Saccharomyces cerevisiae URA5 (Orotate phosphoribosyltransferase 1) [P13298]

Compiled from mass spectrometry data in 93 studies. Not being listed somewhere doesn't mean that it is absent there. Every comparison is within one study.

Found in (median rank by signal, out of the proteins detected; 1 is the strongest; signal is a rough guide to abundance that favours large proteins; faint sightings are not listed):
  cultured cells: rank 500 of 3000 (86 studies, middle half 380 to 680)
  meiotic cells: rank 680 of 2600 (1 study)
  colonies: rank 790 of 2500 (1 study)

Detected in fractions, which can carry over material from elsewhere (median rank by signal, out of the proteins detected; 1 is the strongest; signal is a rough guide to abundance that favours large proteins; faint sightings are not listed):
  cultured cells, cytosol: rank 250 of 2600 (1 study)
  cultured cells, soluble fraction: rank 330 of 2700 (3 studies, 230 to 420)
  cultured cells, insoluble fraction: rank 690 of 3000 (2 studies, 610 to 770)
  cultured cells, 12,000 g pellet: rank 760 of 3600 (1 study)
  cultured cells, 24,000 g pellet: rank 750 of 3400 (1 study)
  cultured cells, 6,000 g pellet: rank 970 of 4000 (1 study)
  cultured cells, 3,000 g pellet: rank 1000 of 3900 (1 study)
  cultured cells, mitochondria: rank 990 of 3500 (2 studies, 820 to 1200)
  cultured cells, 1,000 g pellet: rank 1100 of 3900 (1 study)

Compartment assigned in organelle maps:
  cytosol: yeast cells

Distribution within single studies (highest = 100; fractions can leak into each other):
  fractions of cultured cells: whole 100, crude membranes 12, ER membranes, Rtn1 immunoisolation 8, carbonate-washed membranes 3
  fractions of cultured cells: cytosol 100, 3,000 g pellet 21, 12,000 g pellet 20, 6,000 g pellet 19, down to 78,000 g pellet 5

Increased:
  46 °C for 30 min vs 25 °C, in soluble fraction of Saccharomyces cerevisiae cultures: 1.8× (n=3)
  desiccated and rehydrated soluble fraction vs total lysate, in clarified lysate of Saccharomyces cerevisiae BY4742 cells from log-phase culture: 2.5× (n=3)
  37 °C vs 23 °C in wild type, in mitochondria isolated from Saccharomyces cerevisiae YPH499 cells: 1.7× (n=4)

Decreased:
  nitrogen limitation (C/N 50) vs carbon limitation, in Saccharomyces cerevisiae chemostat cultures at dilution rate 0.2 per hour: 1.4× (n=2)
  37 °C for 60 min vs 25 °C, wild type, in Saccharomyces cerevisiae cells: 1.7× (n=3)
  0.45 mM H2O2 (15 min) vs untreated, monosome fraction, in sucrose gradient fractions of formaldehyde-crosslinked cytoplasmic extracts from Saccharomyces cerevisiae BY4741 cells: 1.8× (n=4)
  41°C for 4 h vs 25°C, in wild-type, in Saccharomyces cerevisiae BY4741 cells grown in YPD: 1.9× (n=3)
  2 ug/ml tunicamycin (3 h) vs untreated, in whole-cell homogenate of Saccharomyces cerevisiae (strain SSY122) cells grown in SCD medium: 1.6× (n=3)
  ethanol vs glucose as carbon source, wild type, in Saccharomyces cerevisiae cells: 1.5× (n=4)

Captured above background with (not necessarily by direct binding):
  HA-PUB1 WT pull-down vs background control pull-down, in anti-HA pull-downs from Saccharomyces cerevisiae cell lysates: 10× (n=5)

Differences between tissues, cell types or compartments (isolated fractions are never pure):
  Elo3-isolated ER membranes vs whole cell lysate, in Saccharomyces cerevisiae cells expressing Elo3 bait grown in SCD complete medium: 7.7× lower (n=3)
  Rtn1-isolated ER membranes vs whole cell lysate, in Saccharomyces cerevisiae cells expressing Rtn1 bait grown in SCD complete medium: 6.6× lower (n=3)

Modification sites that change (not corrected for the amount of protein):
  S95 phosphorylation (P13298): nitrogen starvation vs exponential growth, wild type, in Saccharomyces cerevisiae wild-type cells grown in synthetic dextrose complete medium: 1.8× higher (n=6)